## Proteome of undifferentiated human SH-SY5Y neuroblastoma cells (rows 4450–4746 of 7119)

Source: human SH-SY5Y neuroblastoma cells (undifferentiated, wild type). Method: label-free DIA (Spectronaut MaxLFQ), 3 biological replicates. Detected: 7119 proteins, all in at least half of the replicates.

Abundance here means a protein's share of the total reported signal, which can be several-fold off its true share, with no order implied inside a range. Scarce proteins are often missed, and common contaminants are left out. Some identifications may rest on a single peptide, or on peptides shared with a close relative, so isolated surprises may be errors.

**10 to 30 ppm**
AMFR (E3 ubiquitin-protein ligase AMFR); ANAPC1 (Anaphase-promoting complex subunit 1); ANKZF1 (tRNA endonuclease ANKZF1); ATP6V0A2 (V-type proton ATPase 116 kDa subunit a 2); AURKB (Aurora kinase B); BAG1 (BAG family molecular chaperone regulator 1); BCAS3 (BCAS3 microtubule associated cell migration factor); BCL7C (B-cell CLL/lymphoma 7 protein family member C); CAPN7 (Calpain-7); CCDC71L (Coiled-coil domain-containing protein 71L); CCNY (Cyclin-Y); CDC42EP4 (Cdc42 effector protein 4); CEP55 (Centrosomal protein of 55 kDa); CNPY4 (Protein canopy homolog 4); COG2 (Conserved oligomeric Golgi complex subunit 2); COMMD5 (COMM domain-containing protein 5); CRAT (Carnitine O-acetyltransferase); CSNK1G1 (Casein kinase I isoform gamma-1); CUL9 (Cullin-9); CXXC1 (CXXC-type zinc finger protein 1); DHRS7B (Dehydrogenase/reductase SDR family member 7B).
DLGAP4 (Disks large-associated protein 4); ECSIT (Evolutionarily conserved signaling intermediate in Toll pathway, mitochondrial); EHHADH (Peroxisomal bifunctional enzyme); ENC1 (Ectoderm-neural cortex protein 1); EPB41L5 (Band 4.1-like protein 5); ERG28 (Ergosterol biosynthetic protein 28 homolog); FAM76B (Protein FAM76B); FBXO30 (F-box only protein 30); FBXW9 (F-box/WD repeat-containing protein 9); FRYL (Protein furry homolog-like); GGA2 (ADP-ribosylation factor-binding protein GGA2); GPD1 (Glycerol-3-phosphate dehydrogenase [NAD(+)], cytoplasmic); GSK3A (Glycogen synthase kinase-3 alpha); GTPBP6 (Putative GTP-binding protein 6); GYG1 (Glycogenin-1); HEATR5A (HEAT repeat-containing protein 5A); HEATR5B (HEAT repeat-containing protein 5B); HECTD3 (E3 ubiquitin-protein ligase HECTD3); HSPB6 (Heat shock protein beta-6); IGSF1 (Immunoglobulin superfamily member 1); IQSEC1 (IQ motif and SEC7 domain-containing protein 1).
KEAP1 (Kelch-like ECH-associated protein 1); KIF3B (Kinesin-like protein KIF3B); KRI1 (Protein KRI1 homolog); LMO7 (Isoform of Q8WWI1, LIM domain only protein 7); LONP2 (Lon protease homolog 2, peroxisomal); LPGAT1 (Acyl-CoA:lysophosphatidylglycerol acyltransferase 1); LYAR (Cell growth-regulating nucleolar protein); MARK2 (Isoform of Q7KZI7, Non-specific serine/threonine protein kinase); MED22 (Mediator of RNA polymerase II transcription subunit 22); MED8 (Mediator of RNA polymerase II transcription subunit 8); MRPL40 (Large ribosomal subunit protein mL40); MTFP1 (Mitochondrial fission process protein 1); NABP2 (SOSS complex subunit B1); NOL3 (Nucleolar protein 3); NUP58 (Nucleoporin p58/p45); PBX1 (Pre-B-cell leukemia transcription factor 1); PCLAF (PCNA-associated factor); POMGNT1 (Protein O-linked-mannose beta-1,2-N-acetylglucosaminyltransferase 1); PRKAA1 (5'-AMP-activated protein kinase catalytic subunit alpha-1); PRMT9 (Protein arginine N-methyltransferase 9); PTP4A1 (Protein tyrosine phosphatase type IVA 1).
RAB29 (Ras-related protein Rab-7L1); RANBP6 (Ran-binding protein 6); ROCK1 (Rho-associated protein kinase 1); RPF1 (Ribosome production factor 1); RTTN (Rotatin); RYBP (RING1 and YY1-binding protein); SCAF11 (Protein SCAF11); SNAP25 (Synaptosomal-associated protein 25); STARD7 (StAR-related lipid transfer protein 7, mitochondrial); TADA3 (Transcriptional adapter 3); TAF5 (Transcription initiation factor TFIID subunit 5); TCEAL4 (Transcription elongation factor A protein-like 4); TDRD3 (Tudor domain-containing protein 3); TERF2 (Telomeric repeat-binding factor 2); TFAP4 (Transcription factor AP-4); THNSL1 (Threonine synthase-like 1); TMEM123 (Porimin); TTC4 (Tetratricopeptide repeat protein 4); UBAC1 (Ubiquitin-associated domain-containing protein 1); UBR1 (E3 ubiquitin-protein ligase UBR1); USP22 (Ubiquitin carboxyl-terminal hydrolase 22).
VPS18 (Vacuolar protein sorting-associated protein 18 homolog); YBX2 (Y-box-binding protein 2); ZBTB8OS (Protein archease).

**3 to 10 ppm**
ABCB6 (ATP-binding cassette sub-family B member 6); ABT1 (Activator of basal transcription 1); ACAP2 (Arf-GAP with coiled-coil, ANK repeat and PH domain-containing protein 2); ACTG1 (Actin, cytoplasmic 2); AGPAT5 (1-acyl-sn-glycerol-3-phosphate acyltransferase epsilon); AGRN (Agrin); AMT (Aminomethyltransferase, mitochondrial); ANAPC4 (Anaphase-promoting complex subunit 4); ANLN (Anillin); APBA1 (Amyloid-beta A4 precursor protein-binding family A member 1); APBB1 (Amyloid beta precursor protein binding family B member 1); ARHGEF12 (Rho guanine nucleotide exchange factor 12); ARIH2 (E3 ubiquitin-protein ligase ARIH2).
ASCC3 (Activating signal cointegrator 1 complex subunit 3); ATP2B4 (Plasma membrane calcium-transporting ATPase 4); B3GLCT (Beta-1,3-glucosyltransferase); BCL2L12 (Bcl-2-like protein 12); BCL9 (B-cell CLL/lymphoma 9 protein); BET1L (BET1-like protein); BLOC1S1 (Biogenesis of lysosome-related organelles complex 1 subunit 1); BOD1 (Biorientation of chromosomes in cell division protein 1); BRAF (Serine/threonine-protein kinase B-raf); BRAP (BRCA1-associated protein); BRD9 (Bromodomain-containing protein 9); C19orf47 (Uncharacterized protein C19orf47); CACTIN (Splicing factor Cactin).
CAMK2G (Calcium/calmodulin-dependent protein kinase type II subunit gamma); CAMLG (Guided entry of tail-anchored proteins factor CAMLG); CCNA2 (Cyclin-A2); CCNB1 (G2/mitotic-specific cyclin-B1); CDC42EP3 (Cdc42 effector protein 3); CDCA8 (Borealin); CENPC (Centromere protein C); CEP131 (Centrosomal protein of 131 kDa); CKAP2 (Cytoskeleton-associated protein 2); CNNM3 (Metal transporter CNNM3); COMMD1 (COMM domain-containing protein 1); COMMD2 (COMM domain-containing protein 2); COQ8A (Atypical kinase COQ8A, mitochondrial).
CRIPT (Cysteine-rich PDZ-binding protein); CRTC3 (CREB-regulated transcription coactivator 3); CWC27 (Spliceosome-associated protein CWC27 homolog); DCAF10 (DDB1- and CUL4-associated factor 10); DNAJC1 (DnaJ homolog subfamily C member 1); DYM (Dymeclin); DYNC2H1 (Cytoplasmic dynein 2 heavy chain 1); EARS2 (Nondiscriminating glutamyl-tRNA synthetase EARS2, mitochondrial); EFS (Embryonal Fyn-associated substrate); EIF2D (Eukaryotic translation initiation factor 2D); ERCC1 (DNA excision repair protein ERCC-1); ERCC3 (General transcription and DNA repair factor IIH helicase/translocase subunit XPB); ESS2 (Splicing factor ESS-2 homolog).
ETV4 (ETS translocation variant 4); EXOC6 (Exocyst complex component 6); FAM177A1 (Protein FAM177A1); FHIP2B (FHF complex subunit HOOK-interacting protein 2B); GET1 (Guided entry of tail-anchored proteins factor 1); GNPDA2 (Glucosamine-6-phosphate deaminase 2); GOLGA3 (Golgin subfamily A member 3); GPC4 (Glypican-4); GRIPAP1 (GRIP1-associated protein 1); H7C417 (readthrough, Mitochondrial fission process protein 1); HACD2 (Very-long-chain (3R)-3-hydroxyacyl-CoA dehydratase 2); HAUS8 (HAUS augmin-like complex subunit 8); HDAC4 (Histone deacetylase 4).
HDAC8 (Isoform of Q9BY41, Histone deacetylase); HEATR3 (HEAT repeat-containing protein 3); HS2ST1 (Heparan sulfate 2-O-sulfotransferase 1); HSD17B7 (3-keto-steroid reductase/17-beta-hydroxysteroid dehydrogenase 7); IFT74 (Intraflagellar transport protein 74 homolog); IKBKG (Isoform of Q9Y6K9, NF-kappa-B essential modulator); INO80E (INO80 complex subunit E); INPP1 (Inositol polyphosphate 1-phosphatase); INTS10 (Integrator complex subunit 10); IRS2 (Insulin receptor substrate 2); KIF1A (Kinesin-like protein KIF1A); KIF20A (Kinesin-like protein KIF20A); KMT2C (Histone-lysine N-methyltransferase 2C).
LAMA5 (Laminin subunit alpha-5); LCMT2 (tRNA wybutosine-synthesizing protein 4); LIG4 (DNA ligase 4); LIN54 (Protein lin-54 homolog); LIPA (Lysosomal acid lipase/cholesteryl ester hydrolase); LIX1L (LIX1-like protein); LRRC41 (Leucine-rich repeat-containing protein 41); LRRC8A (Volume-regulated anion channel subunit LRRC8A); MAPT (Microtubule-associated protein tau); MARVELD1 (MARVEL domain-containing protein 1); MED1 (Mediator of RNA polymerase II transcription subunit 1); MED10 (Mediator of RNA polymerase II transcription subunit 10); MED24 (Mediator of RNA polymerase II transcription subunit 24).
MED4 (Mediator of RNA polymerase II transcription subunit 4); METTL14 (N(6)-adenosine-methyltransferase non-catalytic subunit METTL14); METTL2A (tRNA N(3)-cytidine methyltransferase METTL2A); MFSD10 (Major facilitator superfamily domain-containing protein 10); MGAT5 (Alpha-1,6-mannosylglycoprotein 6-beta-N-acetylglucosaminyltransferase A); MGST2 (Microsomal glutathione S-transferase 2); MIB2 (E3 ubiquitin-protein ligase MIB2); MICU1 (Calcium uptake protein 1, mitochondrial); MIDEAS (Isoform of Q6PJG2, Mitotic deacetylase-associated SANT domain protein); MIEF1 (Mitochondrial ribosome and complex I assembly factor AltMIEF1); MIF4GD (MIF4G domain-containing protein); MSRB2 (Methionine-R-sulfoxide reductase B2, mitochondrial); MTMR9 (Myotubularin-related protein 9).
MYCBP2 (E3 ubiquitin-protein ligase MYCBP2); MYD88 (Myeloid differentiation primary response protein MyD88); NBAS (NBAS subunit of NRZ tethering complex); NCAPD3 (Condensin-2 complex subunit D3); NCK2 (Cytoplasmic protein NCK2); NDUFB7 (NADH dehydrogenase [ubiquinone] 1 beta subcomplex subunit 7); NEU1 (Sialidase-1); NFYA (Nuclear transcription factor Y subunit alpha); NLRX1 (NLR family member X1); NME6 (Nucleoside diphosphate kinase 6); NMRAL1 (NmrA-like family domain-containing protein 1); NNMT (Nicotinamide N-methyltransferase); NOP9 (Nucleolar protein 9).
NPTX2 (Neuronal pentraxin-2); ODR4 (Protein odr-4 homolog); P3H4 (Endoplasmic reticulum protein SC65); PACS1 (Phosphofurin acidic cluster sorting protein 1); PAPSS2 (Bifunctional 3'-phosphoadenosine 5'-phosphosulfate synthase 2); PCDHGC3 (Protocadherin gamma-C3); PDIA5 (Protein disulfide-isomerase A5); PEX1 (Peroxisomal ATPase PEX1); PHF8 (Histone lysine demethylase PHF8); PIAS2 (E3 SUMO-protein ligase PIAS2); PIGU (GPI-anchor transamidase component PIGU); PIK3R4 (Phosphoinositide 3-kinase regulatory subunit 4); PISD (Phosphatidylserine decarboxylase proenzyme, mitochondrial).
PLEKHO2 (Pleckstrin homology domain-containing family O member 2); PMF1 (Polyamine-modulated factor 1); PMS1 (PMS1 protein homolog 1); PNKD (Probable thioesterase PNKD); POGK (Pogo transposable element with KRAB domain); POLE4 (DNA polymerase epsilon subunit 4); POLG (DNA polymerase subunit gamma-1); POLR1A (DNA-directed RNA polymerase I subunit RPA1); POLR3C (DNA-directed RNA polymerase III subunit RPC3); POP7 (Ribonuclease P protein subunit p20); PPFIA1 (Liprin-alpha-1); PRKAR1B (cAMP-dependent protein kinase type I-beta regulatory subunit); PRKD3 (Serine/threonine-protein kinase D3).
PRPSAP1 (Phosphoribosyl pyrophosphate synthase-associated protein 1); PSMG4 (Proteasome assembly chaperone 4); PTPN2 (Tyrosine-protein phosphatase non-receptor type 2); PTS (6-pyruvoyl tetrahydrobiopterin synthase); QPCTL (Glutaminyl-peptide cyclotransferase-like protein); RAB33B (Ras-related protein Rab-33B); RAB39B (Ras-related protein Rab-39B); RAB6B (Ras-related protein Rab-6B); RABEPK (Rab9 effector protein with kelch motifs); RAD18 (E3 ubiquitin-protein ligase RAD18); RAPGEF6 (Rap guanine nucleotide exchange factor 6); RAPH1 (Ras-associated and pleckstrin homology domains-containing protein 1); RBIS (Ribosomal biogenesis factor).
RELCH (RAB11-binding protein RELCH); RERE (Arginine-glutamic acid dipeptide repeats protein); RFLNB (Refilin-B); RFX5 (DNA-binding protein RFX5); RING1 (E3 ubiquitin-protein ligase RING1); RIOK2 (Serine/threonine-protein kinase RIO2); RMDN3 (Regulator of microtubule dynamics protein 3); RPUSD2 (Pseudouridylate synthase RPUSD2); RTL8A (Retrotransposon Gag-like protein 8A); RUSF1 (RUS family member 1); SDC2 (Syndecan-2); SEL1L (Protein sel-1 homolog 1); SESTD1 (SEC14 domain and spectrin repeat-containing protein 1).
SETX (Probable helicase senataxin); SIRT3 (NAD-dependent protein deacetylase sirtuin-3, mitochondrial); SMAD4 (Mothers against decapentaplegic homolog 4); SMAP2 (Stromal membrane-associated protein 2); SNX15 (Sorting nexin-15); SNX24 (Sorting nexin-24); SOS1 (Son of sevenless homolog 1); SP3 (Transcription factor Sp3); SPART (Spartin); SRP19 (Signal recognition particle 19 kDa protein); STAT5B (Signal transducer and activator of transcription 5B); STIM1 (Stromal interaction molecule 1); STK38L (Serine/threonine-protein kinase 38-like).
STX4 (Syntaxin-4); STX5 (Syntaxin-5); SVIL (Supervillin); TBC1D4 (TBC1 domain family member 4); TBC1D9B (TBC1 domain family member 9B); TCF12 (Transcription factor 12); TELO2 (Telomere length regulation protein TEL2 homolog); TMBIM6 (Bax inhibitor 1); TMEM223 (Transmembrane protein 223); TMEM65 (Transmembrane protein 65); TRAFD1 (TRAF-type zinc finger domain-containing protein 1); TRAPPC11 (Trafficking protein particle complex subunit 11); TRAPPC2/TRAPPC2B (Trafficking protein particle complex subunit 2).
TRAPPC5 (Trafficking protein particle complex subunit 5); TRIAP1 (TP53-regulated inhibitor of apoptosis 1); TSEN15 (tRNA-splicing endonuclease subunit Sen15); UBAP2 (Ubiquitin-associated protein 2); VPS50 (Syndetin); WDR4 (tRNA (guanine-N(7)-)-methyltransferase non-catalytic subunit WDR4); WDR46 (WD repeat-containing protein 46); WDR47 (WD repeat-containing protein 47); WDR6 (tRNA (34-2'-O)-methyltransferase regulator WDR6); YTHDF1 (YTH domain-containing family protein 1); ZEB2 (Zinc finger E-box-binding homeobox 2); ZNF346 (Zinc finger protein 346); ZNF595 (Zinc finger protein 595).
ZNF787 (Zinc finger protein 787); ZNHIT2 (Zinc finger HIT domain-containing protein 2).